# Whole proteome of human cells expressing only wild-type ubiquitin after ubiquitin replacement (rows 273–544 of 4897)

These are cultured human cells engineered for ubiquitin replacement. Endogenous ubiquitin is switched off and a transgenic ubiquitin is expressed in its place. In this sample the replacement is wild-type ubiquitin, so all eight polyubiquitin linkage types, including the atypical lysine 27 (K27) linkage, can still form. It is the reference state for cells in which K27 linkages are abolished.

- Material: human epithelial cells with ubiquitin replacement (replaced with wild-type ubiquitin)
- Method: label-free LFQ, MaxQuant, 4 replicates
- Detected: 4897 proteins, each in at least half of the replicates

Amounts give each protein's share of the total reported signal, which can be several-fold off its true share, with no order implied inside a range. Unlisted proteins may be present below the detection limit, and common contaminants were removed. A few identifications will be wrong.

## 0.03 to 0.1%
- AARS1 (Alanine--tRNA ligase, cytoplasmic)
- ACAT1 (Acetyl-CoA acetyltransferase, mitochondrial)
- ACOT2 (Acyl-coenzyme A thioesterase 2, mitochondrial)
- ACTBL2 (Beta-actin-like protein 2)
- AHCY (Adenosylhomocysteinase)
- AHNAK2 (Protein AHNAK2)
- AHSA1 (Activator of 90 kDa heat shock protein ATPase homolog 1)
- AK2 (Adenylate kinase 2, mitochondrial)
- ALCAM (CD166 antigen)
- ALDH18A1 (Delta-1-pyrroline-5-carboxylate synthase)
- ALDH1B1 (Aldehyde dehydrogenase X, mitochondrial)
- ALYREF (THO complex subunit 4)
- ANP32B (Acidic leucine-rich nuclear phosphoprotein 32 family member B)
- ANXA6 (Annexin A6)
- APEX1 (DNA repair nuclease/redox regulator APEX1)
- API5 (Apoptosis inhibitor 5)
- ARHGDIA (Rho GDP-dissociation inhibitor 1)
- ATIC (Bifunctional purine biosynthesis protein ATIC)
- ATL3 (Atlastin-3)
- ATP5F1C (ATP synthase F(1) complex subunit gamma, mitochondrial)
- ATP5PB (ATP synthase peripheral stalk subunit b, mitochondrial)
- ATP5PD (ATP synthase peripheral stalk subunit d, mitochondrial)
- ATP5PO (ATP synthase peripheral stalk subunit OSCP, mitochondrial)
- BANF1 (Barrier-to-autointegration factor)
- BCLAF1 (Bcl-2-associated transcription factor 1)
- C1QBP (Complement component 1 Q subcomponent-binding protein, mitochondrial)
- CACYBP (Calcyclin-binding protein)
- CAD (Multifunctional protein CAD)
- CALU (Calumenin)
- CAND1 (Cullin-associated NEDD8-dissociated protein 1)
- CAPRIN1 (Caprin-1)
- CAVIN1 (Caveolae-associated protein 1)
- CBX3 (Chromobox protein homolog 3)
- CCAR2 (Cell cycle and apoptosis regulator protein 2)
- CD59 (CD59 glycoprotein)
- CDC42 (Cell division control protein 42 homolog)
- CDC5L (Cell division cycle 5-like protein)
- CHD4 (Chromodomain-helicase-DNA-binding protein 4)
- CHORDC1 (Cysteine and histidine-rich domain-containing protein 1)
- CKAP5 (Cytoskeleton-associated protein 5)
- CLIC1 (Chloride intracellular channel protein 1)
- CLTA (Clathrin light chain A)
- CNN3 (Calponin-3)
- COPA (Coatomer subunit alpha)
- COPB1 (Coatomer subunit beta)
- CORO1C (Coronin-1C)
- COX4I1 (Cytochrome c oxidase subunit 4 isoform 1, mitochondrial)
- COX5A (Cytochrome c oxidase subunit 5A, mitochondrial)
- CPNE3 (Copine-3)
- CSNK2A1/CSNK2A3 (Casein kinase II subunit alpha)
- CTPS1 (CTP synthase 1)
- CTSB (Cathepsin B)
- CYB5R3 (NADH-cytochrome b5 reductase 3)
- DARS1 (Aspartate--tRNA ligase, cytoplasmic)
- DBN1 (Drebrin)
- DDOST (Dolichyl-diphosphooligosaccharide--protein glycosyltransferase 48 kDa subunit)
- DDX17 (Probable ATP-dependent RNA helicase DDX17)
- DDX18 (ATP-dependent RNA helicase DDX18)
- DDX3X/DDX3Y (ATP-dependent RNA helicase DDX3X)
- DDX47 (Probable ATP-dependent RNA helicase DDX47)
- DHX15 (ATP-dependent RNA helicase DHX15)
- DHX30 (ATP-dependent RNA helicase DHX30)
- DLAT (Dihydrolipoyllysine-residue acetyltransferase component of pyruvate dehydrogenase complex, mitochondrial)
- DLD (Dihydrolipoyl dehydrogenase, mitochondrial)
- DNAJA1 (DnaJ homolog subfamily A member 1)
- EEF1B2 (Elongation factor 1-beta)
- EIF2S1 (Eukaryotic translation initiation factor 2 subunit 1)
- EIF3C/EIF3CL (Eukaryotic translation initiation factor 3 subunit C)
- EIF3D (Eukaryotic translation initiation factor 3 subunit D)
- EIF3E (Eukaryotic translation initiation factor 3 subunit E)
- EIF3F (Eukaryotic translation initiation factor 3 subunit F)
- EIF3H (Eukaryotic translation initiation factor 3 subunit H)
- EIF3I (Eukaryotic translation initiation factor 3 subunit I)
- EIF3L (Eukaryotic translation initiation factor 3 subunit L)
- EIF3M (Eukaryotic translation initiation factor 3 subunit M)
- EIF4A3 (Eukaryotic initiation factor 4A-III)
- EIF4B (Eukaryotic translation initiation factor 4B)
- EIF4G2 (Eukaryotic translation initiation factor 4 gamma 2)
- EIF5B (Eukaryotic translation initiation factor 5B)
- ELAVL1 (ELAV-like protein 1)
- EPB41L2 (Band 4.1-like protein 2)
- EPHA2 (Ephrin type-A receptor 2)
- ERH (Enhancer of rudimentary homolog)
- ERO1A (ERO1-like protein alpha)
- ERP29 (Endoplasmic reticulum resident protein 29)
- ESYT1 (Extended synaptotagmin-1)
- ETFA (Electron transfer flavoprotein subunit alpha, mitochondrial)
- FBL (rRNA 2'-O-methyltransferase fibrillarin)
- FDXR (NADPH:adrenodoxin oxidoreductase, mitochondrial)
- FEN1 (Flap endonuclease 1)
- FH (Fumarate hydratase, mitochondrial)
- FSCN1 (Fascin)
- FXR1 (RNA-binding protein FXR1)
- GART (Trifunctional purine biosynthetic protein adenosine-3)
- GDI2 (Rab GDP dissociation inhibitor beta)
- GLUD1 (Glutamate dehydrogenase 1, mitochondrial)
- GMPS (GMP synthase [glutamine-hydrolyzing])
- GNAI2 (Guanine nucleotide-binding protein G(i) subunit alpha-2)
- GNB2 (Guanine nucleotide-binding protein G(I)/G(S)/G(T) subunit beta-2)
- GPI (Glucose-6-phosphate isomerase)
- H1-0 (Histone H1.0)
- H1-4 (Histone H1.4)
- HEATR1 (HEAT repeat-containing protein 1)
- HMGA1 (High mobility group protein HMG-I/HMG-Y)
- HMGB2 (High mobility group protein B2)
- HMGCS1 (Hydroxymethylglutaryl-CoA synthase, cytoplasmic)
- HMGN2 (Non-histone chromosomal protein HMG-17)
- HNRNPAB (Heterogeneous nuclear ribonucleoprotein A/B)
- HNRNPDL (Heterogeneous nuclear ribonucleoprotein D-like)
- HSD17B10 (3-hydroxyacyl-CoA dehydrogenase type-2)
- HYOU1 (Hypoxia up-regulated protein 1)
- IARS1 (Isoleucine--tRNA ligase, cytoplasmic)
- IARS2 (Isoleucine--tRNA ligase, mitochondrial)
- IMMT (MICOS complex subunit MIC60)
- IPO5 (Importin-5)
- IPO7 (Importin-7)
- IQGAP1 (Ras GTPase-activating-like protein IQGAP1)
- KHDRBS1 (KH domain-containing, RNA-binding, signal transduction-associated protein 1)
- LARS1 (Leucine--tRNA ligase, cytoplasmic)
- LIMA1 (LIM domain and actin-binding protein 1)
- LMNB2 (Lamin-B2)
- MAGOH/MAGOHB (Protein mago nashi homolog)
- MCM5 (DNA replication licensing factor MCM5)
- MDH1 (Malate dehydrogenase, cytoplasmic)
- MIF (Macrophage migration inhibitory factor)
- MKI67 (Proliferation marker protein Ki-67)
- MTHFD1L (Monofunctional C1-tetrahydrofolate synthase, mitochondrial)
- MTHFD2 (Bifunctional methylenetetrahydrofolate dehydrogenase/cyclohydrolase, mitochondrial)
- MTREX (Exosome RNA helicase MTR4)
- MYBBP1A (Myb-binding protein 1A)
- MYL12B (Myosin regulatory light chain 12B)
- MYL6 (Myosin light polypeptide 6)
- MYO1C (Unconventional myosin-Ic)
- MYOF (Myoferlin)
- NACA (Nascent polypeptide-associated complex subunit alpha, muscle-specific form)
- NAP1L1 (Nucleosome assembly protein 1-like 1)
- NASP (Nuclear autoantigenic sperm protein)
- NAT10 (RNA cytidine acetyltransferase)
- NOLC1 (Nucleolar and coiled-body phosphoprotein 1)
- NOP58 (Nucleolar protein 58)
- NPEPPS (Puromycin-sensitive aminopeptidase)
- NSUN2 (RNA cytosine C(5)-methyltransferase NSUN2)
- NUDC (Nuclear migration protein nudC)
- NUDT21 (Cleavage and polyadenylation specificity factor subunit 5)
- OCIAD2 (OCIA domain-containing protein 2)
- PCBP2 (Poly(rC)-binding protein 2)
- PCNA (Proliferating cell nuclear antigen)
- PDCD11 (Protein RRP5 homolog)
- PDCD6IP (Programmed cell death 6-interacting protein)
- PES1 (Pescadillo homolog)
- PGRMC1 (Membrane-associated progesterone receptor component 1)
- PHF3 (PHD finger protein 3)
- PNN (Pinin)
- PNPT1 (Polyribonucleotide nucleotidyltransferase 1, mitochondrial)
- POR (NADPH--cytochrome P450 reductase)
- PPA1 (Inorganic pyrophosphatase)
- PPIF (Peptidyl-prolyl cis-trans isomerase F, mitochondrial)
- PPP1CA (Serine/threonine-protein phosphatase PP1-alpha catalytic subunit)
- PPP2R1A (Serine/threonine-protein phosphatase 2A 65 kDa regulatory subunit A alpha isoform)
- PRDX4 (Peroxiredoxin-4)
- PRDX5 (Peroxiredoxin-5, mitochondrial)
- PRDX6 (Peroxiredoxin-6)
- PRKCSH (Glucosidase 2 subunit beta)
- PRPF19 (Pre-mRNA-processing factor 19)
- PSAP (Prosaposin)
- PSMA1 (Proteasome subunit alpha type-1)
- PSMA5 (Proteasome subunit alpha type-5)
- PSMA7 (Proteasome subunit alpha type-7)
- PSMB2 (Proteasome subunit beta type-2)
- PSMC1 (26S proteasome regulatory subunit 4)
- PSMC3 (26S proteasome regulatory subunit 6A)
- PSMC4 (26S proteasome regulatory subunit 6B)
- PSMC5 (26S proteasome regulatory subunit 8)
- PSMC6 (26S proteasome regulatory subunit 10B)
- PSMD1 (26S proteasome non-ATPase regulatory subunit 1)
- PSMD11 (26S proteasome non-ATPase regulatory subunit 11)
- PSMD13 (26S proteasome non-ATPase regulatory subunit 13)
- PSMD3 (26S proteasome non-ATPase regulatory subunit 3)
- PSMD7 (26S proteasome non-ATPase regulatory subunit 7)
- PSME1 (Proteasome activator complex subunit 1)
- PUF60 (Poly(U)-binding-splicing factor PUF60)
- PYCR1 (Pyrroline-5-carboxylate reductase 1, mitochondrial)
- QARS1 (Glutamine--tRNA ligase)
- RAB11B/RAB11A (Ras-related protein Rab-11B)
- RAB7A (Ras-related protein Rab-7a)
- RAC1 (Ras-related C3 botulinum toxin substrate 1)
- RALY (RNA-binding protein Raly)
- RANBP2 (E3 SUMO-protein ligase RanBP2)
- RAP1B/RAP1BL (Ras-related protein Rap-1b)
- RARS1 (Arginine--tRNA ligase, cytoplasmic)
- RBM14 (RNA-binding protein 14)
- RBM3 (RNA-binding protein 3)
- RBM39 (RNA-binding protein 39)
- RPL10 (Ribosomal protein L10)
- RPL13A (Large ribosomal subunit protein uL13)
- RPL18 (Large ribosomal subunit protein eL18)
- RPL18A (Large ribosomal subunit protein eL20)
- RPL21 (Large ribosomal subunit protein eL21)
- RPL23 (Large ribosomal subunit protein uL14)
- RPL24 (Large ribosomal subunit protein eL24)
- RPL27A (Large ribosomal subunit protein uL15)
- RPL28 (Large ribosomal subunit protein eL28)
- RPL35 (Large ribosomal subunit protein uL29)
- RPL38 (Large ribosomal subunit protein eL38)
- RPN2 (Dolichyl-diphosphooligosaccharide--protein glycosyltransferase subunit 2)
- RPS12 (Small ribosomal subunit protein eS12)
- RPS15A (40S ribosomal protein S15a)
- RPS20 (Small ribosomal subunit protein uS10)
- RPS21 (Small ribosomal subunit protein eS21)
- RPS23 (Small ribosomal subunit protein uS12)
- RPS24 (Small ribosomal subunit protein eS24)
- RPS26/RPS26P11 (Small ribosomal subunit protein eS26)
- RPS28 (Small ribosomal subunit protein eS28)
- RRBP1 (Ribosome-binding protein 1)
- RRP12 (RRP12-like protein)
- RTCB (RNA-splicing ligase RtcB homolog)
- RTN4 (Reticulon-4)
- RTRAF (RNA transcription, translation and transport factor protein)
- RUVBL1 (RuvB-like 1)
- RUVBL2 (RuvB-like 2)
- SAFB (Scaffold attachment factor B1)
- SDHA (Succinate dehydrogenase [ubiquinone] flavoprotein subunit, mitochondrial)
- SEC22B (Vesicle-trafficking protein SEC22b)
- SEPTIN2 (Septin-2)
- SEPTIN7 (Septin-7)
- SERPINH1 (Serpin H1)
- SET (Protein SET)
- SF3A3 (Splicing factor 3A subunit 3)
- SLC25A10
- SLC25A3 (Solute carrier family 25 member 3)
- SMARCA5 (SWI/SNF-related matrix-associated actin-dependent regulator of chromatin subfamily A member 5)
- SMC1A (Structural maintenance of chromosomes protein 1A)
- SMC3 (Structural maintenance of chromosomes protein 3)
- SNRNP70 (U1 small nuclear ribonucleoprotein 70 kDa)
- SNRPD2 (Small nuclear ribonucleoprotein Sm D2)
- SNRPD3 (Small nuclear ribonucleoprotein Sm D3)
- SOD1 (Superoxide dismutase [Cu-Zn])
- SOD2 (Superoxide dismutase [Mn], mitochondrial)
- SRP68 (Signal recognition particle subunit SRP68)
- SRRM2 (Serine/arginine repetitive matrix protein 2)
- SRSF7 (Serine/arginine-rich splicing factor 7)
- SSBP1 (Single-stranded DNA-binding protein, mitochondrial)
- SSRP1 (FACT complex subunit SSRP1)
- STMN1 (Stathmin)
- STRAP (Serine-threonine kinase receptor-associated protein)
- SUB1 (Activated RNA polymerase II transcriptional coactivator p15)
- SUPT16H (FACT complex subunit SPT16)
- TARS1 (Threonine--tRNA ligase 1, cytoplasmic)
- TCERG1 (Transcription elongation regulator 1)
- TCOF1 (Treacle protein)
- THRAP3 (Thyroid hormone receptor-associated protein 3)
- TMX1 (Thioredoxin-related transmembrane protein 1)
- TNPO1 (Transportin-1)
- TOP1 (DNA topoisomerase 1)
- TPM2 (Tropomyosin beta chain)
- TPT1 (Translationally-controlled tumor protein)
- TRA2B (Transformer-2 protein homolog beta)
- TRAP1 (Heat shock protein 75 kDa, mitochondrial)
- TUBA1C (Tubulin alpha-1C chain)
- TXNDC5 (Thioredoxin domain-containing protein 5)
- TYMS (Thymidylate synthase)
- U2AF2 (Splicing factor U2AF 65 kDa subunit)
- USP7 (Ubiquitin carboxyl-terminal hydrolase 7)
- VAPA (Vesicle-associated membrane protein-associated protein A)
- VARS1 (Valine--tRNA ligase)
- VCL (Vinculin)
- WDR1 (WD repeat-containing protein 1)
- XRN2 (5'-3' exoribonuclease 2)
- YARS1 (Tyrosine--tRNA ligase, cytoplasmic)
- YWHAB (14-3-3 protein beta/alpha)
- YWHAG (14-3-3 protein gamma)
- YWHAQ (14-3-3 protein theta)